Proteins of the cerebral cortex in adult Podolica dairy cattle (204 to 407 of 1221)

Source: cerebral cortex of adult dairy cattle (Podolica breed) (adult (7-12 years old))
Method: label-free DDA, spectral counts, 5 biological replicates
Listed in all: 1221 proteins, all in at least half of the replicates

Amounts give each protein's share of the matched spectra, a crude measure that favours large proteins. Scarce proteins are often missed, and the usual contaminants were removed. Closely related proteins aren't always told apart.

DPP6 – A-type potassium channel modulatory protein DPP6 [P42659] [0.12%]
BSN – Bassoon presynaptic cytomatrix protein [E1BMN9] [0.12%]
LETM1 – Mitochondrial proton/calcium exchanger protein [Q0VCA3] [0.12%]
YWHAB – 14-3-3 protein beta/alpha [P68250] [0.12%]
S100A1 – Protein S100-A1 [P02639] [0.12%]
BCAN – Brevican core protein [Q28062] [0.12%]
TUBB4B – Tubulin beta-4B chain [Q3MHM5] [0.12%]
TUBA4A – Tubulin alpha-4A chain [P81948] [0.12%]
PHGDH – D-3-phosphoglycerate dehydrogenase [Q5EAD2] [0.12%]
LANCL1 – Glutathione S-transferase LANCL1 [F1MVX2] [0.12%]
TAGLN3 – Transgelin-3 [Q3ZBY2] [0.12%]
FLNA – Filamin A [F1N169] [0.12%, seen in 4 of 5]
AK1 – Adenylate kinase isoenzyme 1 [P00570] [0.12%]
PLCB1 – 1-phosphatidylinositol 4,5-bisphosphate phosphodiesterase beta-1 [P10894] [0.12%]
PRDX1 – Peroxiredoxin-1 [Q5E947] [0.12%]
PDIA3 – Protein disulfide-isomerase A3 [P38657] [0.12%]
NCDN – Neurochondrin [Q2KJ97] [0.12%]
ALDH2 – Aldehyde dehydrogenase, mitochondrial [P20000] [0.12%]
LAP3 – Cytosol aminopeptidase [P00727] [0.12%]
A2M – Alpha-2-macroglobulin [Q7SIH1] [0.11%]
VCAN – Versican core protein [P81282] [0.11%]
NDRG2 – Protein NDRG2 [Q3ZBA8] [0.11%]
SUCLA2 – Succinate--CoA ligase [ADP-forming] subunit beta, mitochondrial [Q148D5] [0.11%]
APOA1 – Apolipoprotein A-I [P15497] [0.11%]
HSPA4 – Heat shock 70 kDa protein 4 [E1BBY7] [0.11%]
ACTN2 – Alpha-actinin-2 [Q3ZC55] [0.11%]
SYNJ1 – Synaptojanin-1 [O18964] [0.11%]
CACNA2D1 – Calcium voltage-gated channel auxiliary subunit alpha2delta 1 [A0AAA9TH89] [0.11%]
PRKCA – Protein kinase C alpha type [P04409] [0.11%]
NDUFA9 – NADH dehydrogenase [ubiquinone] 1 alpha subcomplex subunit 9, mitochondrial [P34943] [0.11%]
TOMM70 – Mitochondrial import receptor subunit TOM70 [Q08E34] [0.11%]
LDHA – L-lactate dehydrogenase A chain [P19858] [0.11%]
HSPA1A – Heat shock 70 kDa protein 1A [Q27975] [0.11%]
MAP6 – Microtubule associated protein 6 [E1B919] [0.11%]
CTSD – Cathepsin D [P80209] [0.11%]
CANX – Calnexin [A7Z066] [0.11%]
PDHA1 – Pyruvate dehydrogenase E1 component subunit alpha, somatic form, mitochondrial [A7MB35] [0.11%]
SLC25A22 – Mitochondrial glutamate carrier 1 [Q08DK4] [0.11%]
PRKCG – Protein kinase C gamma type [P05128] [0.11%]
NDUFV1 – NADH dehydrogenase [ubiquinone] flavoprotein 1, mitochondrial [P25708] [0.11%]
PARK7 – Parkinson disease protein 7 homolog [Q5E946] [0.11%]
OPCML – Opioid-binding protein/cell adhesion molecule [P11834] [0.11%]
NDUFS3 – NADH dehydrogenase [ubiquinone] iron-sulfur protein 3, mitochondrial [P23709] [0.11%]
SLC25A4 – ADP/ATP translocase 1 [P02722] [0.11%]
ATP5PD – ATP synthase peripheral stalk subunit d, mitochondrial [P13620] [0.11%]
HSP90B1 – Endoplasmin [Q95M18] [0.11%]
SDHA – Succinate dehydrogenase [ubiquinone] flavoprotein subunit, mitochondrial [P31039] [0.11%]
COX4I1 – Cytochrome c oxidase subunit 4 isoform 1, mitochondrial [P00423] [0.1%]
PFKP – ATP-dependent 6-phosphofructokinase [E1BCW3] [0.1%]
ATP2B1 – Calcium-transporting ATPase [A0A3Q1ND98] [0.1%]
UQCRB – Cytochrome b-c1 complex subunit 7 [P00129] [0.1%]
RAP1B – Ras-related protein Rap-1b [P61223] [0.1%]
SYP – Synaptophysin [P20488] [0.1%]
FASN – Fatty acid synthase [Q71SP7] [0.1%]
ATP5PO – ATP synthase peripheral stalk subunit OSCP, mitochondrial [P13621] [0.1%]
YWHAH – 14-3-3 protein eta [P68509] [0.1%]
APOE – Apolipoprotein E [Q03247] [0.1%]
S100B – Protein S100-B [P02638] [0.1%]
RAB1A – small monomeric GTPase [A0A3Q1N147] [0.1%]
TMSB4 – Thymosin beta-4 [P62326] [0.1%]
UGP2 – UTP--glucose-1-phosphate uridylyltransferase [Q07130] [0.1%]
ATP6V1E1 – V-type proton ATPase subunit E 1 [P11019] [0.1%]
LOC104970173 – Tropomyosin alpha-3 chain [A0ABI0P4V6] [0.099%]
DCTN1 – Dynactin subunit 1 [A0A3Q1LJA4] [0.099%]
HNRNPA2B1 – Heterogeneous nuclear ribonucleoproteins A2/B1 [Q2HJ60] [0.098%]
CCT7 – T-complex protein 1 subunit eta [Q2NKZ1] [0.098%]
CADM3 – Cell adhesion molecule 3 [A0A3Q1M7P7] [0.098%]
SNCA – Alpha-synuclein [Q3T0G8] [0.097%]
SH3GLB2 – Endophilin-B2 [Q08DK5] [0.097%]
PHB1 – Prohibitin 1 [Q3T165] [0.096%]
CRYM – Ketimine reductase mu-crystallin [Q2KHX6] [0.096%]
AHCYL1 – Adenosylhomocysteinase [A5PKK6] [0.096%]
GDA – Guanine deaminase [A0AAA9S969] [0.096%]
IGL@ – IGL@ protein [Q3T101] [0.095%]
ACTR1A – Beta-centractin [A0AAA9TK37] [0.095%]
FGA – Fibrinogen alpha chain [P02672] [0.095%, seen in 4 of 5]
CCT6A – T-complex protein 1 subunit zeta [Q3MHL7] [0.095%]
DPYSL5 – Dihydropyrimidinase-related protein 5 [A8E641] [0.094%]
TUFM – Elongation factor Tu, mitochondrial [P49410] [0.094%]
VDAC5P – Non-selective voltage-gated ion channel VDAC3 [A6H783] [0.094%]
ATL1 – Atlastin-1 [Q58D72] [0.093%]
CYCS – Cytochrome c [P62894] [0.093%]
ADD2 – ADD2 protein [A5PJS9] [0.093%]
PRKACB – cAMP-dependent protein kinase catalytic subunit beta [P05131] [0.093%]
LGALS1 – Galectin-1 [P11116] [0.093%]
MYO5A – Unconventional myosin-Va [G3MZH3] [0.092%]
CALR – Calreticulin [P52193] [0.092%]
DBN1 – Drebrin [A0A3S5ZP47] [0.091%]
FH – Fumarate hydratase, mitochondrial [Q148D3] [0.091%]
FABP5 – Fatty acid-binding protein 5 [P55052] [0.091%]
TOM1L2 – Target of myb1 like 2 membrane trafficking protein [A0A3Q1N3D0] [0.091%]
OPA1 – Dynamin-like GTPase OPA1, mitochondrial [A0A3Q1LJL3] [0.091%]
SFXN1 – Sideroflexin-1 [Q5E9M8] [0.09%]
ACAT2 – Acetyl-CoA acetyltransferase 2 [Q17QI3] [0.09%]
HPRT1 – Hypoxanthine-guanine phosphoribosyltransferase [Q3SZ18] [0.09%]
ACBD7 – Acyl-CoA-binding domain-containing protein 7 [Q3SZF0] [0.09%]
CCT8 – T-complex protein 1 subunit theta [Q3ZCI9] [0.089%]
HSPE1 – 10 kDa heat shock protein, mitochondrial [P61603] [0.089%]
WARS1 – Tryptophan--tRNA ligase, cytoplasmic [P17248] [0.088%]
CORO1A – Coronin-1A [Q92176] [0.088%]
SV2A – Synaptic vesicle glycoprotein 2A [Q29397] [0.087%]
COX6B1 – Cytochrome c oxidase subunit 6B1 [P00429] [0.087%]
ATP6V0D1 – V-type proton ATPase subunit d 1 [P61420] [0.087%]
NRCAM – Neuronal cell adhesion molecule [A0A3Q1M3L7] [0.086%]
CDC42 – Cell division control protein 42 homolog [Q2KJ93] [0.086%]
TPM1 – Tropomyosin alpha-1 chain [Q5KR49] [0.086%]
ADH5 – Alcohol dehydrogenase class-3 [Q3ZC42] [0.086%]
TAGLN – Transgelin [Q9TS87] [0.086%, seen in 4 of 5]
DLST – Dihydrolipoyllysine-residue succinyltransferase component of 2-oxoglutarate dehydrogenase complex, mitochondrial [P11179] [0.085%]
TPM2 – Tropomyosin beta chain [Q5KR48] [0.085%]
ARHGDIA – Rho GDP-dissociation inhibitor 1 [P19803] [0.085%]
EPB41L1 – Erythrocyte membrane protein band 4.1 like 1 [A0A3Q1MGI4] [0.085%]
PALM – Paralemmin-1 [F1N3Q4] [0.084%]
CYFIP2 – Cytoplasmic FMR1-interacting protein [A0AAA9S3J4] [0.084%]
PAK1 – Serine/threonine-protein kinase PAK 1 [Q08E52] [0.084%]
ACLY – ATP-citrate synthase [Q32PF2] [0.084%]
ATIC – Bifunctional purine biosynthesis protein ATIC [Q0VCK0] [0.084%]
L1CAM – Neural cell adhesion molecule L1 [A0A3Q1MLS9] [0.084%]
C3 – Complement C3 [Q2UVX4] [0.083%]
HINT1 – Adenosine 5'-monophosphoramidase HINT1 [P62958] [0.083%]
ALDH9A1 – 4-trimethylaminobutyraldehyde dehydrogenase [Q2KJH9] [0.083%]
FGB – Fibrinogen beta chain [P02676] [0.083%, seen in 4 of 5]
CCT5 – T-complex protein 1 subunit epsilon [F1MWD3] [0.082%]
LANCL2 – LanC-like protein 2 [A0AAF6DMH4] [0.082%]
RAN – GTP-binding nuclear protein Ran [Q3T054] [0.082%]
HSD17B10 – 3-hydroxyacyl-CoA dehydrogenase type-2 [O02691] [0.082%]
PCBP1 – Poly(rC)-binding protein 1 [Q5E9A3] [0.081%]
NME2 – Nucleoside diphosphate kinase B [Q3T0Q4] [0.081%]
DLAT – Dihydrolipoyllysine-residue acetyltransferase component of pyruvate dehydrogenase complex [P11180] [0.081%]
RAC1 – Ras-related C3 botulinum toxin substrate 1 [P62998] [0.081%]
RHOA – Transforming protein RhoA [P61585] [0.081%]
PHF24 – PHD finger protein 24 [E1BJ48] [0.08%]
SEPTIN8 – Septin-8 [Q0VCP4] [0.08%]
ATP6V1H – V-type proton ATPase subunit H [O46563] [0.08%]
MARCKS – Myristoylated alanine-rich C-kinase substrate [P12624] [0.08%]
HAPLN1 – Hyaluronan and proteoglycan link protein 1 [P55252] [0.079%]
MYH11 – Myosin-11 [A0A3Q1LWN6] [0.079%]
NDUFA8 – NADH dehydrogenase [ubiquinone] 1 alpha subcomplex subunit 8 [P42029] [0.079%]
DCTN2 – Dynactin subunit 2 [Q3ZCF0] [0.079%]
GLS – glutaminase [A0A3Q1NBH6] [0.079%]
STMN1 – Stathmin [Q3T0C7] [0.078%]
CAMKV – CaM kinase-like vesicle-associated protein [A0AAA9S4P9] [0.078%]
ECHS1 – Enoyl-CoA hydratase, mitochondrial [Q58DM8] [0.078%]
PRDX3 – Thioredoxin-dependent peroxide reductase, mitochondrial [P35705] [0.078%]
MAG – Myelin-associated glycoprotein [Q5E9N1] [0.077%]
SEPTIN3 – Neuronal-specific septin-3 [Q08DM7] [0.077%]
ABAT – 4-aminobutyrate aminotransferase, mitochondrial [Q9BGI0] [0.077%]
NDUFA10 – NADH dehydrogenase [ubiquinone] 1 alpha subcomplex subunit 10, mitochondrial [P34942] [0.077%]
CYC1 – Cytochrome c1, heme protein, mitochondrial [P00125] [0.077%]
GSN – Gelsolin [Q3SX14] [0.076%]
VAMP2 – Vesicle-associated membrane protein 2 [P63026] [0.076%]
ATP6V1C1 – V-type proton ATPase subunit C 1 [P21282] [0.076%]
IDH1 – Isocitrate dehydrogenase [NADP] cytoplasmic [Q9XSG3] [0.076%]
SLC12A5 – Solute carrier family 12 member 5 [A8KC65] [0.076%]
LSAMP – Limbic system associated membrane protein [A0A3Q1MYV4] [0.075%]
A0AAA9T0J6 – Ig-like domain-containing protein [0.075%]
MTCH2 – Mitochondrial carrier homolog 2 [Q9N285] [0.075%]
LASP1 – LIM and SH3 domain protein 1 [Q3B7M5] [0.075%]
CDC37 – Hsp90 co-chaperone Cdc37 [Q5EAC6] [0.075%]
HNRNPK – Heterogeneous nuclear ribonucleoprotein K [Q3T0D0] [0.075%]
RPH3A – Rabphilin-3A [Q06846] [0.074%]
HSPA4L – Heat shock 70 kDa protein 4L [A0A3Q1M7L5] [0.074%]
SYNPO – Synaptopodin [E1BA93] [0.074%]
SYNGAP1 – Synaptic Ras GTPase activating protein 1 [F1MBI8] [0.073%]
NAPA – Alpha-soluble NSF attachment protein [P81125] [0.073%]
SUCLG1 – Succinate--CoA ligase [ADP/GDP-forming] subunit alpha, mitochondrial [Q58DR8] [0.073%]
NDUFS6 – NADH dehydrogenase [ubiquinone] iron-sulfur protein 6, mitochondrial [P23934] [0.072%]
SLC8A2 – Sodium/calcium exchanger 1 [E1B7D0] [0.072%]
PRRT2 – PAXIP1 associated glutamate rich protein 1 [A0AAA9TQS6] [0.072%]
CAPZB – F-actin-capping protein subunit beta [P79136] [0.072%]
SPTBN2 – Spectrin beta chain [A0AAA9TLS4] [0.072%]
TCP1 – T-complex protein 1 subunit alpha [Q32L40] [0.072%]
PPP3R1 – Calcineurin subunit B type 1 [P63099] [0.071%]
IDH3B – Isocitrate dehydrogenase [NAD] subunit beta, mitochondrial [O77784] [0.069%]
CLTB – Clathrin light chain B [P04975] [0.069%]
HADHB – Trifunctional enzyme subunit beta, mitochondrial [O46629] [0.069%]
NPTN – Neuroplastin [A0A3Q1LL79] [0.069%]
EPB41L2 – Protein 4.1 [A0A3Q1LWK1] [0.069%]
COX5A – Cytochrome c oxidase subunit 5A, mitochondrial [P00426] [0.068%]
PEA15 – Astrocytic phosphoprotein PEA-15 [Q0VCY8] [0.068%]
AARS1 – Alanine--tRNA ligase [A0AAA9T5V4] [0.068%]
RAP1GDS1 – Rap1 GTPase-GDP dissociation stimulator 1 [Q04173] [0.068%]
SLC3A2 – SLC3A2 protein [Q08DL0] [0.068%]
DYNLL2 – Dynein light chain 2, cytoplasmic [Q3MHR3] [0.068%]
CCT4 – T-complex protein 1 subunit delta [Q2T9X2] [0.067%]
VAT1L – Vesicle amine transport 1 like [F6RA71] [0.067%]
PSAT1 – Phosphoserine aminotransferase [A0A3S5ZPF7] [0.067%]
NCAN – Neurocan core protein [F1N2Y8] [0.067%]
HNRNPA3 – Heterogeneous nuclear ribonucleoprotein A3 [E1BEG2] [0.067%]
USP5 – Ubiquitin carboxyl-terminal hydrolase [F1N3P2] [0.067%]
NDUFB10 – NADH dehydrogenase [ubiquinone] 1 beta subcomplex subunit 10 [Q02373] [0.067%]
EZR – Ezrin [P31976] [0.066%]
GNAI1 – Guanine nucleotide-binding protein G(i) subunit alpha-1 [P63097] [0.066%]
LMNA – Prelamin-A/C [A0AAA9SIS5] [0.066%]
COX6C – Cytochrome c oxidase subunit 6C [P04038] [0.066%]
PTPRZ1 – Receptor-type tyrosine-protein phosphatase zeta [F1MGK5] [0.066%]
NDUFA4 – Cytochrome c oxidase subunit NDUFA4 [Q01321] [0.066%]
SLC17A7 – Vesicular glutamate transporter 1 [A4FV52] [0.066%]
MYL6 – Myosin light polypeptide 6 [P60661] [0.066%]
ATP6V1G2 – V-type proton ATPase subunit G 2 [Q0VCV6] [0.066%]
PRKCB – Protein kinase C beta type [P05126] [0.065%]
GLOD4 – Glyoxalase domain-containing protein 4 [A0AAF6DM94] [0.065%]
CAMK2G – calcium/calmodulin-dependent protein kinase [A0A3Q1NKC2] [0.065%]
GLO1 – Lactoylglutathione lyase [A4FUZ1] [0.065%]